**Protein abundance in human BxPC-3 pancreatic ductal adenocarcinoma cells (DMSO vehicle control) (1 to 303 of 3343)**

BxPC-3 is a human pancreatic ductal adenocarcinoma cell line that carries wild-type BRCA2. It was grown in serum-containing medium and exposed only to the DMSO vehicle for 24 hours. Whole-cell lysates were then digested with trypsin and analysed by label-free mass spectrometry.

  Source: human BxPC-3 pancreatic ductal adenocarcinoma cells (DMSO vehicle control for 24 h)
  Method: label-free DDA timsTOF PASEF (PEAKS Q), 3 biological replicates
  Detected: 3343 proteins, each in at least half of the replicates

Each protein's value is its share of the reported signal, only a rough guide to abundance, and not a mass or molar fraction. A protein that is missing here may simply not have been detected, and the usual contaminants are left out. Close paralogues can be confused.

rank	gene	name	amount (%)
1	MYH9	Myosin-9	1.5
2	EEF1A1	Elongation factor 1-alpha 1	1.3
3	ACTN4	Alpha-actinin-4	1.3
4	ALDOA	Fructose-bisphosphate aldolase A	1.2
5	H4C1	Histone H4	0.9
6	ANXA2	Annexin A2	0.89
7	ACTB	Actin, cytoplasmic 1	0.89
8	HSP90AA1	Heat shock protein HSP 90-alpha	0.85
9	EEF2	Elongation factor 2	0.85
10	SFN	14-3-3 protein sigma	0.81
11	MSN	Moesin	0.79
12	ENO1	Alpha-enolase	0.79
13	CFL1	Cofilin-1	0.76
14	HNRNPA2B1	Heterogeneous nuclear ribonucleoproteins A2/B1	0.68
15	FLNA	Filamin-A	0.68
16	AHNAK	Neuroblast differentiation-associated protein AHNAK	0.67
17	PGK1	Phosphoglycerate kinase 1	0.67
18	SERPINH1	Serpin H1	0.64
19	CALR	Calreticulin	0.63
20	HSP90AB1	Heat shock protein HSP 90-beta	0.61
21	PKM	Pyruvate kinase PKM	0.61
22	FLNB	Filamin-B	0.58
23	HSPA8	Heat shock cognate 71 kDa protein	0.55
24	HSPD1	60 kDa heat shock protein, mitochondrial	0.54
25	HSPB1	Heat shock protein beta-1	0.54
26	CLTC	Clathrin heavy chain 1	0.52
27	CCT2	T-complex protein 1 subunit beta	0.49
28	ANXA1	Annexin A1	0.48
29	G6PD	Glucose-6-phosphate 1-dehydrogenase	0.46
30	HSPA5	Endoplasmic reticulum chaperone BiP	0.45
31	ACTN1	Alpha-actinin-1	0.45
32	PRDX1	Peroxiredoxin-1	0.44
33	DYNC1H1	Cytoplasmic dynein 1 heavy chain 1	0.44
34	FASN	Fatty acid synthase	0.44
35	LDHB	L-lactate dehydrogenase B chain	0.42
36	HSP90B1	Endoplasmin	0.4
37	PRDX6	Peroxiredoxin-6	0.38
38	GSTP1	Glutathione S-transferase P	0.37
39	DSP	Desmoplakin	0.36
40	ATP5F1B	ATP synthase F(1) complex subunit beta, mitochondrial	0.36
41	EZR	Ezrin	0.35
42	PDIA3	Protein disulfide-isomerase A3	0.35
43	VCP	Transitional endoplasmic reticulum ATPase	0.33
44	SPTBN1	Spectrin beta chain, non-erythrocytic 1	0.33
45	FSCN1	Fascin	0.33
46	HSPA1A	Heat shock 70 kDa protein 1A	0.31
47	LDHA	L-lactate dehydrogenase A chain	0.31
48	H3C1	Histone H3.1	0.3
49	S100A10	Protein S100-A10	0.28
50	HNRNPA1	Heterogeneous nuclear ribonucleoprotein A1	0.28
51	EEF1G	Elongation factor 1-gamma	0.28
52	TXN	Thioredoxin	0.28
53	TPM3	Tropomyosin alpha-3 chain	0.28
54	HNRNPL	Heterogeneous nuclear ribonucleoprotein L	0.27
55	HSPA9	Stress-70 protein, mitochondrial	0.27
56	IQGAP1	Ras GTPase-activating-like protein IQGAP1	0.26
57	YWHAE	14-3-3 protein epsilon	0.26
58	SFPQ	Splicing factor, proline- and glutamine-rich	0.26
59	RPS15A	Small ribosomal subunit protein uS8	0.26
60	COPA	Coatomer subunit alpha	0.26
61	YWHAZ	14-3-3 protein zeta/delta	0.26
62	XRCC6	X-ray repair cross-complementing protein 6	0.25
63	TKT	Transketolase	0.25
64	HNRNPU	Heterogeneous nuclear ribonucleoprotein U	0.25
65	PARK7	Parkinson disease protein 7	0.25
66	LRPPRC	Leucine-rich PPR motif-containing protein, mitochondrial	0.25
67	DHX9	ATP-dependent RNA helicase A	0.25
68	TGM2	Protein-glutamine gamma-glutamyltransferase 2	0.24
69	ILF3	Interleukin enhancer-binding factor 3	0.24
70	SERPINB5	Serpin B5	0.24
71	LCP1	Plastin-2	0.24
72	P4HB	Protein disulfide-isomerase	0.24
73	PRKDC	DNA-dependent protein kinase catalytic subunit	0.23
74	NONO	Non-POU domain-containing octamer-binding protein	0.23
75	RPL17	Large ribosomal subunit protein uL22	0.23
76	AHCY	Adenosylhomocysteinase	0.23
77	MYOF	Myoferlin	0.22
78	TAGLN2	Transgelin-2	0.22
79	PDIA4	Protein disulfide-isomerase A4	0.22
80	HMGB1	High mobility group protein B1	0.22
81	PGAM1	Phosphoglycerate mutase 1	0.22
82	RPL7	Large ribosomal subunit protein uL30	0.22
83	PTMA	Prothymosin alpha	0.22
84	OAT	Ornithine aminotransferase, mitochondrial	0.21
85	RPL5	Large ribosomal subunit protein uL18	0.21
86	RPL15	Large ribosomal subunit protein eL15	0.21
87	PSMD2	26S proteasome non-ATPase regulatory subunit 2	0.21
88	PPL	Periplakin	0.21
89	EIF3A	Eukaryotic translation initiation factor 3 subunit A	0.2
90	HDGF	Hepatoma-derived growth factor	0.2
91	RPN1	Dolichyl-diphosphooligosaccharide--protein glycosyltransferase subunit 1	0.2
92	DLD	Dihydrolipoyl dehydrogenase, mitochondrial	0.2
93	GPI	Glucose-6-phosphate isomerase	0.2
94	TPI1	Triosephosphate isomerase	0.2
95	PPIA	Peptidyl-prolyl cis-trans isomerase A	0.19
96	NCL	Nucleolin	0.19
97	ALDH3A1	Aldehyde dehydrogenase, dimeric NADP-preferring	0.19
98	JUP	Junction plakoglobin	0.19
99	SDHA	Succinate dehydrogenase [ubiquinone] flavoprotein subunit, mitochondrial	0.19
100	RPS3A	Small ribosomal subunit protein eS1	0.19
101	HNRNPA3	Heterogeneous nuclear ribonucleoprotein A3	0.19
102	ACTC1	Actin, alpha cardiac muscle 1	0.19
103	CCT5	T-complex protein 1 subunit epsilon	0.19
104	MDH2	Malate dehydrogenase, mitochondrial	0.19
105	RPS2	Small ribosomal subunit protein uS5	0.18
106	CSE1L	Exportin-2	0.18
107	ATP5F1A	ATP synthase F(1) complex subunit alpha, mitochondrial	0.18
108	CANX	Calnexin	0.18
109	RPL6	Large ribosomal subunit protein eL6	0.18
110	IMPDH2	Inosine-5'-monophosphate dehydrogenase 2	0.18
111	RPL3	Large ribosomal subunit protein uL3	0.18
112	RPL7A	Large ribosomal subunit protein eL8	0.18
113	CTNND1	Catenin delta-1	0.17
114	SLC3A2	Amino acid transporter heavy chain SLC3A2	0.17
115	CAP1	Adenylyl cyclase-associated protein 1	0.17
116	NUMA1	Nuclear mitotic apparatus protein 1	0.17
117	XRCC5	X-ray repair cross-complementing protein 5	0.17
118	MYL6	Myosin light polypeptide 6	0.17
119	PRDX2	Peroxiredoxin-2	0.17
120	CCT6A	T-complex protein 1 subunit zeta	0.17
121	NQO1	NAD(P)H dehydrogenase [quinone] 1	0.17
122	G3BP1	Ras GTPase-activating protein-binding protein 1	0.16
123	CCT3	T-complex protein 1 subunit gamma	0.16
124	PFN1	Profilin-1	0.16
125	TARS1	Threonine--tRNA ligase 1, cytoplasmic	0.16
126	RACK1	Small ribosomal subunit protein RACK1	0.16
127	CCT4	T-complex protein 1 subunit delta	0.16
128	ALDH1A3	Retinaldehyde dehydrogenase 3	0.16
129	DSTN	Destrin	0.15
130	PSME2	Proteasome activator complex subunit 2	0.15
131	EPRS1	Bifunctional glutamate/proline--tRNA ligase	0.15
132	SND1	Staphylococcal nuclease domain-containing protein 1	0.15
133	PTBP1	Polypyrimidine tract-binding protein 1	0.15
134	ESD	S-formylglutathione hydrolase	0.15
135	PARP1	Poly [ADP-ribose] polymerase 1	0.15
136	EIF5A	Eukaryotic translation initiation factor 5A-1	0.15
137	CAV1	Caveolin-1	0.15
138	PLS3	Plastin-3	0.15
139	RPL10A	Large ribosomal subunit protein uL1	0.15
140	NAMPT	Nicotinamide phosphoribosyltransferase	0.15
141	CTNNA1	Catenin alpha-1	0.15
142	RPS4X	Small ribosomal subunit protein eS4, X isoform	0.15
143	TLN1	Talin-1	0.15
144	RPL4	Large ribosomal subunit protein uL4	0.15
145	PTGES3	Prostaglandin E synthase 3	0.15
146	TUFM	Elongation factor Tu, mitochondrial	0.14
147	KHDRBS1	KH domain-containing, RNA-binding, signal transduction-associated protein 1	0.14
148	PYGB	Glycogen phosphorylase, brain form	0.14
149	RAN	GTP-binding nuclear protein Ran	0.14
150	ATP2A2	Sarcoplasmic/endoplasmic reticulum calcium ATPase 2	0.14
151	FKBP4	Peptidyl-prolyl cis-trans isomerase FKBP4	0.14
152	IFI16	Gamma-interferon-inducible protein 16	0.14
153	EPPK1	Epiplakin	0.14
154	UBA1	Ubiquitin-like modifier-activating enzyme 1	0.14
155	SNRNP200	U5 small nuclear ribonucleoprotein 200 kDa helicase	0.14
156	RPLP2	Large ribosomal subunit protein P2	0.14
157	HNRNPC	Heterogeneous nuclear ribonucleoproteins C1/C2	0.14
158	DHX15	ATP-dependent RNA helicase DHX15	0.14
159	EIF4A1	Eukaryotic initiation factor 4A-I	0.14
160	RPL38	Large ribosomal subunit protein eL38	0.14
161	CKAP4	Cytoskeleton-associated protein 4	0.14
162	PSMA2	Proteasome subunit alpha type-2	0.14
163	PA2G4	Proliferation-associated protein 2G4	0.14
164	TMSB4X	Thymosin beta-4	0.13
165	GDI2	Rab GDP dissociation inhibitor beta	0.13
166	KTN1	Kinectin	0.13
167	EHD2	EH domain-containing protein 2	0.13
168	SSB	Lupus La protein	0.13
169	WDR1	WD repeat-containing protein 1	0.13
170	ATP1A1	Sodium/potassium-transporting ATPase subunit alpha-1	0.13
171	CAPN1	Calpain-1 catalytic subunit	0.13
172	SERPINB2	Plasminogen activator inhibitor 2	0.13
173	AARS1	Alanine--tRNA ligase, cytoplasmic	0.12
174	PPP2R1A	Serine/threonine-protein phosphatase 2A 65 kDa regulatory subunit A alpha isoform	0.12
175	AKR1C1	Aldo-keto reductase family 1 member C1	0.12
176	TECR	Very-long-chain enoyl-CoA reductase	0.12
177	DDX3X	ATP-dependent RNA helicase DDX3X	0.12
178	CAPZB	F-actin-capping protein subunit beta	0.12
179	S100A11	Protein S100-A11	0.11
180	ERO1A	ERO1-like protein alpha	0.11
181	NANS	N-acetylneuraminate-9-phosphate synthase	0.11
182	IARS1	Isoleucine--tRNA ligase, cytoplasmic	0.11
183	APEX1	DNA repair nuclease/redox regulator APEX1	0.11
184	RPL32	Large ribosomal subunit protein eL32	0.11
185	NDRG1	Protein NDRG1	0.11
186	AGR2	Anterior gradient protein 2 homolog	0.11
187	ATP5IF1	ATPase inhibitor, mitochondrial	0.11
188	RPS13	Small ribosomal subunit protein uS15	0.11
189	LGALS1	Galectin-1	0.11
190	HSD17B12	Very-long-chain 3-oxoacyl-CoA reductase	0.11
191	TCP1	T-complex protein 1 subunit alpha	0.11
192	CCT8	T-complex protein 1 subunit theta	0.11
193	HNRNPF	Heterogeneous nuclear ribonucleoprotein F	0.11
194	WARS1	Tryptophan--tRNA ligase, cytoplasmic	0.11
195	BCAP31	B-cell receptor-associated protein 31	0.11
196	COPB1	Coatomer subunit beta	0.11
197	RPLP0	Large ribosomal subunit protein uL10	0.11
198	GCN1	Stalled ribosome sensor GCN1	0.11
199	HSPH1	Heat shock protein 105 kDa	0.11
200	PABPC1	Polyadenylate-binding protein 1	0.11
201	ACLY	ATP-citrate synthase	0.11
202	RPS15	Small ribosomal subunit protein uS19	0.11
203	GSTO1	Glutathione S-transferase omega-1	0.11
204	MATR3	Matrin-3	0.11
205	AKR1B10	Aldo-keto reductase family 1 member B10	0.1
206	EIF3M	Eukaryotic translation initiation factor 3 subunit M	0.1
207	ECHS1	Enoyl-CoA hydratase, mitochondrial	0.1
208	CDC42	Cell division control protein 42 homolog	0.1
209	PRPF19	Pre-mRNA-processing factor 19	0.1
210	S100A2	Protein S100-A2	0.1
211	SYNCRIP	Heterogeneous nuclear ribonucleoprotein Q	0.1
212	RPS11	Small ribosomal subunit protein uS17	0.1
213	ILF2	Interleukin enhancer-binding factor 2	0.1
214	PSMB5	Proteasome subunit beta type-5	0.1
215	PSMD7	26S proteasome non-ATPase regulatory subunit 7	0.1
216	RCC2	Protein RCC2	0.1
217	DIAPH1	Protein diaphanous homolog 1	0.1
218	ATP5PB	ATP synthase peripheral stalk subunit b, mitochondrial	0.1
219	PYGL	Glycogen phosphorylase, liver form	0.1
220	RRBP1	Ribosome-binding protein 1	0.099
221	PRDX5	Peroxiredoxin-5, mitochondrial	0.098
222	PPIB	Peptidyl-prolyl cis-trans isomerase B	0.098
223	ACTR3	Actin-related protein 3	0.095
224	DDB1	DNA damage-binding protein 1	0.094
225	OLA1	Obg-like ATPase 1	0.094
226	PSMD6	26S proteasome non-ATPase regulatory subunit 6	0.093
227	GMPS	GMP synthase [glutamine-hydrolyzing]	0.093
228	ARPC2	Actin-related protein 2/3 complex subunit 2	0.092
229	IDH1	Isocitrate dehydrogenase [NADP] cytoplasmic	0.092
230	PSMB3	Proteasome subunit beta type-3	0.091
231	FBL	rRNA 2'-O-methyltransferase fibrillarin	0.091
232	H2BC12	Histone H2B type 1-K	0.09
233	PRKCSH	Glucosidase 2 subunit beta	0.09
234	ARHGDIA	Rho GDP-dissociation inhibitor 1	0.089
235	KPNB1	Importin subunit beta-1	0.089
236	EIF4B	Eukaryotic translation initiation factor 4B	0.089
237	YWHAB	14-3-3 protein beta/alpha	0.089
238	CTNNB1	Catenin beta-1	0.089
239	NIBAN2	Protein Niban 2	0.089
240	KARS1	Lysine--tRNA ligase	0.089
241	PHB1	Prohibitin 1	0.089
242	GARS1	Glycine--tRNA ligase	0.089
243	ARPC4	Actin-related protein 2/3 complex subunit 4	0.088
244	CHD4	Chromodomain-helicase-DNA-binding protein 4	0.088
245	RTN4	Reticulon-4	0.088
246	MAGOH	Protein mago nashi homolog	0.088
247	SF3B1	Splicing factor 3B subunit 1	0.087
248	PGD	6-phosphogluconate dehydrogenase, decarboxylating	0.087
249	S100A16	Protein S100-A16	0.087
250	RPS26	Small ribosomal subunit protein eS26	0.087
251	HNRNPM	Heterogeneous nuclear ribonucleoprotein M	0.087
252	IPO7	Importin-7	0.087
253	PHB2	Prohibitin-2	0.086
254	RPS12	Small ribosomal subunit protein eS12	0.086
255	LMNB1	Lamin-B1	0.086
256	RPS8	Small ribosomal subunit protein eS8	0.085
257	OTUB1	Ubiquitin thioesterase OTUB1	0.085
258	ACTR2	Actin-related protein 2	0.085
259	DDX39B	Spliceosome RNA helicase DDX39B	0.084
260	NASP	Nuclear autoantigenic sperm protein	0.084
261	TMED2	Transmembrane emp24 domain-containing protein 2	0.083
262	RPL18	Large ribosomal subunit protein eL18	0.083
263	APMAP	Adipocyte plasma membrane-associated protein	0.083
264	NPM1	Nucleophosmin	0.082
265	KIF5B	Kinesin-1 heavy chain	0.082
266	COPG1	Coatomer subunit gamma-1	0.082
267	PSMA3	Proteasome subunit alpha type-3	0.082
268	COPB2	Coatomer subunit beta'	0.082
269	NME2	Nucleoside diphosphate kinase B	0.081
270	SHMT2	Serine hydroxymethyltransferase, mitochondrial	0.081
271	ACO2	Aconitate hydratase, mitochondrial	0.08
272	H1-5	Histone H1.5	0.08
273	RPL8	Large ribosomal subunit protein uL2	0.08
274	ANXA5	Annexin A5	0.08
275	ACSL3	Fatty acid CoA ligase Acsl3	0.08
276	VPS35	Vacuolar protein sorting-associated protein 35	0.079
277	HSPA4	Heat shock 70 kDa protein 4	0.078
278	PFKP	ATP-dependent 6-phosphofructokinase, platelet type	0.078
279	CAPN2	Calpain-2 catalytic subunit	0.078
280	EIF4G1	Eukaryotic translation initiation factor 4 gamma 1	0.078
281	UQCRC2	Cytochrome b-c1 complex subunit 2, mitochondrial	0.078
282	CAND1	Cullin-associated NEDD8-dissociated protein 1	0.078
283	CDC37	Hsp90 co-chaperone Cdc37	0.078
284	SNRNP70	U1 small nuclear ribonucleoprotein 70 kDa	0.077
285	USO1	General vesicular transport factor p115	0.077
286	PKP3	Plakophilin-3	0.077
287	VCL	Vinculin	0.077
288	HMGB2	High mobility group protein B2	0.076
289	YWHAG	14-3-3 protein gamma	0.076
290	RPS17	Small ribosomal subunit protein eS17	0.076
291	MAPRE1	Microtubule-associated protein RP/EB family member 1	0.076
292	RPL9	Large ribosomal subunit protein uL6	0.076
293	RPS6	Small ribosomal subunit protein eS6	0.076
294	RPL27	Large ribosomal subunit protein eL27	0.076
295	DDX5	Probable ATP-dependent RNA helicase DDX5	0.075
296	SEPTIN7	Septin-7	0.075
297	EGFR	Epidermal growth factor receptor	0.074
298	QARS1	Glutamine--tRNA ligase	0.074
299	PNP	Purine nucleoside phosphorylase	0.074
300	MCM7	DNA replication licensing factor MCM7	0.074
301	TPR	Nucleoprotein TPR	0.074
302	EFTUD2	116 kDa U5 small nuclear ribonucleoprotein component	0.074
303	TPM4	Tropomyosin alpha-4 chain	0.073

Cytoskeletal and motility proteins such as myosin-9, alpha-actinin-4, actin, moesin, cofilin and the filamins rank near the top, alongside glycolytic enzymes, translation elongation factors and chaperones. The epithelial character of the line shows in 14-3-3 sigma and desmoplakin.